## Bos taurus ENAH – Protein enabled homolog [F1N214]

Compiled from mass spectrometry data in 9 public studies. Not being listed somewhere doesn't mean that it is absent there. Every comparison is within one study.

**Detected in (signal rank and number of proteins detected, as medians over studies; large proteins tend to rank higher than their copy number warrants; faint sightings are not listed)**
* granulosa cells  rank 760 of 4100 (1 study)
* arcuate nucleus  rank 970 of 4300 (1 study)
* MDBK cells  rank 930 of 3100 (1 study)
* MDBK cells (Bos taurus with Caprine alphaherpesvirus 1)  rank 1000 of 3100 (1 study)
* blastocyst  rank 950 of 2200 (2 studies, 760 to 1200)
* anterior pituitary  rank 1300 of 3800 (1 study)
* myoblasts  rank 1500 of 4800 (1 study)
* rumen epithelium  rank 1400 of 3000 (1 study)
* testis  rank 1900 of 4400 (1 study)